**Cdc42ep1 (Cdc42 effector protein 1) in Mus musculus [Q91W92]**

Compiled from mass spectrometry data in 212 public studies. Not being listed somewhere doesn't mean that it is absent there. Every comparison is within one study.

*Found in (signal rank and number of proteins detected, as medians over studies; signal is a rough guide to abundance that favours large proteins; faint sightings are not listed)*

pancreatic cancer cells [no. 1300 of 7100 (1 study)]
pancreatic cancer organoids [no. 1100 of 5100 (1 study)]
glomeruli [no. 1700 of 9700 (1 study)]
lung [no. 1500 of 6300 (15 studies, middle half 1100 to 1900)]
NIH-3T3 cells [no. 1500 of 6200 (2 studies, 1400 to 1600)]
bEnd.3 cells [no. 1400 of 5300 (2 studies, 1200 to 1700)]
kidney glomerulus [no. 1900 of 8800 (1 study)]
glomerular endothelial cells [no. 1300 of 4000 (1 study)]
glomerulus [no. 1500 of 5300 (2 studies, 820 to 2300)]
small cell lung cancer cells [no. 1600 of 5700 (1 study)]
liver endothelial cells [no. 1500 of 4100 (1 study)]
quadriceps muscle [no. 1300 of 3100 (1 study)]
NCU10K cells [no. 1500 of 3600 (1 study)]
AML12 cells [no. 1600 of 4100 (3 studies, 1000 to 1700)]
brain endothelial cells [no. 1800 of 4900 (4 studies, 940 to 2400)]
cerebral microvessels [no. 1200 of 2300 (1 study)]
hepatocytes [no. 2000 of 5300 (2 studies, 1400 to 2500)]
TtT/GF cells [no. 1200 of 2000 (1 study)]
iKras PDAC cells [no. 2000 of 5100 (1 study)]
MEF cells [no. 2000 of 5100 (1 study)]
lung tumor [no. 2100 of 5500 (1 study)]
primary myoblasts [no. 2200 of 6000 (1 study)]
LM3 cells [no. 2100 of 5800 (1 study)]
reprogrammed hepatocytes [no. 1700 of 3800 (1 study)]
visceral adipose tissue [no. 2300 of 6300 (2 studies, 1800 to 2700)]
spinal cord [no. 2100 of 5300 (2 studies, 1300 to 3000)]
MPC3 cells [no. 1500 of 2500 (1 study)]
muscle stem cells [no. 2300 of 5900 (2 studies, 1800 to 2800)]
stomach [no. 2600 of 7700 (3 studies, 2000 to 3500)]
neural stem cells [no. 1900 of 4000 (1 study)]
mIMCD-3 cells [no. 2100 of 5100 (2 studies, 2100 to 2200)]
fibroblasts [no. 2400 of 6400 (2 studies, 2300 to 2500)]
mammary tumor cells [no. 1600 of 2700 (1 study)]
C2C12 cells [no. 2400 of 6100 (2 studies, 2100 to 2700)]
cerebellum [no. 2100 of 4500 (8 studies, middle half 1400 to 2600)]
podocytes [no. 2700 of 7400 (1 study)]
hepatoma cells [no. 2900 of 8600 (1 study)]
subcutaneous adipose tissue [no. 2500 of 6200 (2 studies)]
gonadal white adipocytes [no. 2800 of 7600 (1 study)]
calvarial osteoblasts [no. 2300 of 4800 (1 study)]
ovary [no. 2900 of 7900 (1 study)]
hypothalamus [no. 2800 of 7100 (3 studies, 2100 to 3600)]
pancreatic epithelial cells [no. 2500 of 5400 (1 study)]
epididymal white adipose tissue [no. 2600 of 6200 (3 studies, 1300 to 3600)]
kidney medullary cells [no. 2200 of 4200 (1 study)]
Hepa 1-6 cells [no. 2700 of 6100 (2 studies, 2400 to 2900)]
subcutaneous white adipose tissue [no. 2700 of 6100 (3 studies, 2500 to 3600)]
primary hepatocytes [no. 2500 of 4900 (2 studies, 1800 to 3100)]
gonadal adipose tissue [no. 2800 of 6400 (1 study)]
embryonic fibroblasts [no. 2900 of 6500 (15 studies, middle half 2300 to 3600)]
heart [no. 2600 of 4800 (13 studies, middle half 2400 to 3000)]
KP-1 cells [no. 2200 of 3600 (1 study)]
sciatic nerve [no. 3000 of 6400 (5 studies, 910 to 3500)]
Neuro-2a cells [no. 3200 of 6900 (3 studies, 2400 to 3600)]
corpus callosum [no. 2800 of 5100 (2 studies, 2100 to 3400)]
pancreatic islets [no. 2900 of 5500 (1 study)]
forebrain [no. 3400 of 7600 (1 study)]
CLU177 cells [no. 2600 of 4100 (1 study)]
brain [no. 3300 of 6700 (16 studies, middle half 2400 to 3800)]
cardiac outflow tract [no. 3200 of 6200 (1 study)]
liver-recruited macrophages [no. 2800 of 4600 (1 study)]
hippocampus [no. 3100 of 5800 (9 studies, middle half 3000 to 4100)]
left ventricle [no. 2900 of 4900 (3 studies, 2800 to 3400)]
frontal cortex [no. 2700 of 4200 (1 study)]
dorsal root ganglion [no. 3700 of 7900 (3 studies, 2900 to 4200)]
liver [no. 3200 of 5700 (27 studies, middle half 2700 to 4000)]
C2C12 myotubes [no. 3100 of 5400 (2 studies, 2600 to 3600)]
spleen [no. 3800 of 7900 (6 studies, 3200 to 5400)]
lung adenocarcinoma cells [no. 3200 of 5500 (1 study)]
astrocytes [no. 3600 of 6800 (2 studies, 3300 to 3900)]
right ventricle [no. 3100 of 5000 (2 studies, 2900 to 3300)]
heart left ventricle [no. 2800 of 4200 (1 study)]
adipose tissue [no. 3500 of 6500 (1 study)]
colon epithelial cells [no. 3000 of 4700 (1 study)]
brown adipose tissue [no. 3500 of 6100 (3 studies, 3200 to 3800)]
spinal cord neural stem cells [no. 3300 of 5400 (1 study)]
pancreas [no. 3800 of 7400 (2 studies, 3700 to 4000)]
kidney [no. 3700 of 6800 (9 studies, middle half 3400 to 4200)]
soleus muscle [no. 3200 of 5000 (2 studies, 3000 to 3300)]
E0771 cells [no. 3600 of 6000 (1 study)]
skeletal muscle [no. 4000 of 7500 (2 studies, 3000 to 5000)]
striatum [no. 3500 of 5700 (3 studies, 2500 to 5000)]
liver sinusoidal endothelial cells [no. 3900 of 6500 (1 study)]
pericytes [no. 3500 of 5000 (1 study)]
large intestine [no. 4200 of 7300 (1 study)]
skin fibroblasts [no. 3600 of 5400 (1 study)]
colon [no. 4800 of 8800 (3 studies, 4700 to 5500)]
B16-F10 cells [no. 4500 of 7400 (1 study)]
retina [no. 4100 of 6100 (3 studies, 2900 to 4400)]
thalamus [no. 5000 of 8800 (1 study)]
cortical neurons [no. 4600 of 6900 (1 study)]
hippocampal neurons [no. 5000 of 8000 (1 study)]

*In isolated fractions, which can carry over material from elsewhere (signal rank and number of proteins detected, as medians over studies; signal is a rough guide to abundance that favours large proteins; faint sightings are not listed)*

lung, nuclear extract [no. 810 of 7400 (1 study)]
brain and spinal cord, myelin [no. 840 of 4400 (1 study)]
C2C12 cells, cytoplasm [no. 1600 of 6900 (1 study)]
kidney, nuclear extract [no. 1800 of 7200 (1 study)]

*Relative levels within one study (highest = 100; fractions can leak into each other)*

glomerular endothelial cells 100, mesangial cells 23, podocytes 22
cerebellum 100, hippocampus 44, cerebral cortex 21
lung 100, stomach 47, skeletal muscle 45, subcutaneous white adipose tissue 44, down to bone marrow 15

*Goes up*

Compound 27 Elovl1 inhibitor (5 days) vs vehicle [cytoplasmic fraction of bone marrow cells from INR leukemic mice co-cultured with bone marrow endothelial cells]: 1.9x (n=3)
4 weeks vs 1 week of age [brain of C57BL/6J mice]: 2.8x (n=9)
high-fat diet vs normal chow diet [interscapular brown adipose tissue of mice]: 1.5x (n=4)
hepatocyte-specific Atg7 knockout vs control [cytoplasmic fraction of livers from 3-month-old C57BL/6 mice]: 3.9x
high-fat diet vs normal chow diet [liver of mice]: 1.6x (n=8)

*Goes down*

CYLD-deficient vs wild-type, day 3 of reprogramming [mouse embryonic fibroblasts and early iPSC colonies during reprogramming with Yamanaka factors]: 3.3x (n=3)
CYLD-deficient vs wild-type, day 4 of reprogramming [mouse embryonic fibroblasts and early iPSC colonies during reprogramming with Yamanaka factors]: 1.5x (n=3)
day 3 vs day 0 of reprogramming, wild-type [mouse embryonic fibroblasts and early iPSC colonies during reprogramming with Yamanaka factors]: 2x (n=3)
4 weeks high-fat diet then 4 weeks chow vs 8 weeks regular chow [epididymal visceral white adipose tissue of mice]: quantified only in chow 8 wk (n=5)
Ctu1 knockout vs control, both with 50 nM rapamycin [mouse EPP2 pancreatic cancer cells with doxycycline-induced Cas9]: 1.5x (n=5)
Elp3 knockout vs control, both with 50 nM rapamycin [mouse EPP2 pancreatic cancer cells with doxycycline-induced Cas9]: 2.1x (n=5)
4 weeks vs 1 week of age [kidney of C57BL/6J mice]: 1.5x (n=10)
bleomycin vs saline, in Vcan heterozygous mice [lung tissue of mice]: 2.3x (n=3)
osmotic stress (sucrose 450 mosm/L, 24 h) vs control medium, both mock transfected [mouse embryonic fibroblast (MEF) cells]: 1.7x (n=5)
osmotic stress (sucrose 450 mosm/L, 24 h) vs control medium, both Bpgm knockdown [mouse embryonic fibroblast (MEF) cells]: 2x (n=5)
siRNA knockdown vs negative control siRNA [cultured NG2-positive pericytes from mouse skin]: 1.6x (n=3)
24 h 2D culture of primary hepatocytes vs whole liver [primary hepatocytes isolated from liver of adult male C57BL/6NTac mice and 2D-cultured vs liver of adult male C57BL/6NTac mice]: 2.2x (n=8)
ERK inhibitor (24 h) vs DMSO [primary myoblasts isolated from mouse gastrocnemius muscle and expanded in culture]: quantified only in DMSO control (n=3)

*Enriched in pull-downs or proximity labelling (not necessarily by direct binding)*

FZD4-BioID pull-down vs GFP-BioID pull-down [streptavidin pull-downs of V5-FZD4-BioID from mouse bEnd.3 brain endothelial cells vs streptavidin pull-downs of GFP-BioID from mouse bEnd.3 brain endothelial cells]: 34x (n=2)
Twinkle-K320E-APEX2 vs empty vector [APEX2 proximity-labelling streptavidin pull-downs from mouse C2C12 myoblasts]: quantified only in K320E-APEX2 (n=3)
ATG7(2) pull-down vs empty vector pull-down [anti-FLAG pull-downs from Atg7 knockout mouse embryonic fibroblasts]: 3.9x (n=3)
HDAC6 pull-down in wild-type vs HDAC6 knockout cells, both treated with cytochalasin D [anti-HDAC6 pull-downs from mouse fibroblast cells]: 92x (n=3)

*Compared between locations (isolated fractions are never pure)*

isolated brain endothelial cells vs full brain tissue [Mus musculus]: 1.9x higher (n=4)
dorsal spinal cord vs dorsal root ganglia [Mus musculus]: 1.6x higher (n=6)
kidney vs brain [Mus musculus]: 1.5x lower (n=2)
kidney vs liver, ZT4 [Mus musculus nuclear extract]: 1.8x higher (n=3)
kidney vs liver, ZT7 [Mus musculus nuclear extract]: 1.7x higher (n=3)
liver vs brain [Mus musculus]: 1.5x lower (n=2)
lung vs liver, ZT7 [Mus musculus nuclear extract]: 4.8x higher (n=3)
lung vs liver, ZT10 [Mus musculus nuclear extract]: 7.4x higher (n=3)
mesangial cells vs endothelial cells [Mus musculus]: 4.3x lower (n=5)
podocytes vs endothelial cells [Mus musculus]: 4.5x lower (n=5)
right atrium vs right ventricle [heart tissue of mice]: 1.7x lower (n=3)

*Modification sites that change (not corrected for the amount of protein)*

S113 phosphorylation (Q91W92): 32 °C vs 37 °C, both in 350 mOsm/l medium [quiescent primary lung fibroblasts from mice, grown to confluence in culture]: 1.7x lower (n=2)
S121 phosphorylation (Q91W92): insulin stimulation vs no insulin, both untreated [3T3-L1 adipocytes differentiated in culture from fibroblasts]: 1.6x lower (n=4)
S121 phosphorylation (Q91W92): dexamethasone vs untreated, both insulin-stimulated [mouse 3T3-L1 adipocytes differentiated in culture]: 1.8x higher (n=4)
S121 phosphorylation (Q91W92): TNF vs untreated, both insulin-stimulated [mouse 3T3-L1 adipocytes differentiated in culture]: 1.9x higher (n=4)
S121 phosphorylation (Q91W92): dexamethasone vs untreated, both unstimulated [mouse 3T3-L1 adipocytes differentiated in culture]: 1.8x higher (n=4)
S121 phosphorylation (Q91W92): 450 mOsm/l medium vs 350 mOsm/l control, both at 37 °C [quiescent primary lung fibroblasts from mice, grown to confluence in culture]: 1.6x higher (n=2)
S205 phosphorylation (Q91W92): TNF vs untreated, both insulin-stimulated [mouse 3T3-L1 adipocytes differentiated in culture]: 1.9x higher (n=4)
S205 phosphorylation (Q91W92): HBSS starvation (1 h) vs fed DMEM, in ULK1-re-expressing cells [ULK1/ULK2 double knockout mouse embryonic fibroblasts]: 1.5x higher (n=5)
S205 phosphorylation (Q91W92): day 3 vs day 1 after plating, Erk1 R84H [mouse NIH3T3 cell clones stably expressing human Erk1]: 2.4x lower (n=3)
S207 phosphorylation (Q91W92): BCNU and auranofin (2 h) vs untreated, both without insulin [3T3-L1 adipocytes differentiated in culture from fibroblasts]: 1.6x lower (n=4)
S207 phosphorylation (Q91W92): insulin stimulation vs no insulin, both untreated [3T3-L1 adipocytes differentiated in culture from fibroblasts]: 1.8x lower (n=4)
S207 phosphorylation (Q91W92): TNF vs untreated, both insulin-stimulated [mouse 3T3-L1 adipocytes differentiated in culture]: 1.9x higher (n=4)
S207 phosphorylation (Q91W92): TNF vs untreated, both unstimulated [mouse 3T3-L1 adipocytes differentiated in culture]: 1.7x higher (n=4)
S207 phosphorylation (Q91W92): 9 µM SP600125 (24 h) vs vehicle [immortalised PER2::LUC mouse embryonic fibroblasts]: 1.7x lower (n=4)
S207 phosphorylation (Q91W92): 450 mOsm/l medium vs 350 mOsm/l control, both at 37 °C [quiescent primary lung fibroblasts from mice, grown to confluence in culture]: 1.8x higher (n=2)
S207 phosphorylation (Q91W92): 32 °C vs 37 °C, both in 350 mOsm/l medium [quiescent primary lung fibroblasts from mice, grown to confluence in culture]: 1.5x lower (n=2)
S207 phosphorylation (Q91W92): BVD-523 vs no inhibitor, wild-type Erk1, day 3 [mouse NIH3T3 cell clones stably expressing human Erk1]: 2.8x lower (n=3)
S207 phosphorylation (Q91W92): BVD-523 vs no inhibitor, Erk1 R84S, day 3 [mouse NIH3T3 cell clones stably expressing human Erk1]: 2.7x lower (n=3)
S207 phosphorylation (Q91W92): full-length Fgfr2 overexpression vs GFP [mouse NMuMG mammary epithelial cells stably expressing the indicated construct]: 1.7x higher (n=4)
S207 phosphorylation (Q91W92): Fgfr2 lacking exon 18 overexpression vs GFP [mouse NMuMG mammary epithelial cells stably expressing the indicated construct]: 1.5x higher (n=4)
S210 phosphorylation (Q91W92): BCNU and auranofin (2 h) vs untreated, both without insulin [3T3-L1 adipocytes differentiated in culture from fibroblasts]: 2.2x lower (n=4)
S210 phosphorylation (Q91W92): insulin stimulation vs no insulin, both untreated [3T3-L1 adipocytes differentiated in culture from fibroblasts]: 2.1x lower (n=4)
S332 phosphorylation (Q91W92): 9 µM SP600125 (24 h) vs vehicle [immortalised PER2::LUC mouse embryonic fibroblasts]: 2.2x lower (n=4)
S332 phosphorylation (Q91W92): 32 °C vs 37 °C, both in 350 mOsm/l medium [quiescent primary lung fibroblasts from mice, grown to confluence in culture]: 1.9x lower (n=2)
T197 phosphorylation (Q91W92): insulin (100 nM, 10 min) vs no insulin, in control cells [mouse 3T3-L1 adipocytes differentiated in culture]: quantified only in control insulin (n=6)
T197 phosphorylation (Q91W92): insulin (100 nM, 10 min) vs no insulin, in dexamethasone-treated cells [mouse 3T3-L1 adipocytes differentiated in culture]: quantified only in dex insulin (n=4)
T197 phosphorylation (Q91W92): chronic insulin vs untreated, both insulin-stimulated [mouse 3T3-L1 adipocytes differentiated in culture]: 2.7x lower (n=4)
T197 phosphorylation (Q91W92): dexamethasone vs untreated, both insulin-stimulated [mouse 3T3-L1 adipocytes differentiated in culture]: 1.7x higher (n=4)
Y154 phosphotyrosine (Q91W92): Fgfr2 lacking exon 18 vs full-length Fgfr2 [mouse NMuMG mammary epithelial cells stably expressing the indicated construct]: 4.9x higher (n=3)
Y349 phosphorylation (Q91W92): full-length Fgfr2 overexpression vs GFP [mouse NMuMG mammary epithelial cells stably expressing the indicated construct]: quantified only in Fgfr2-FL (n=4)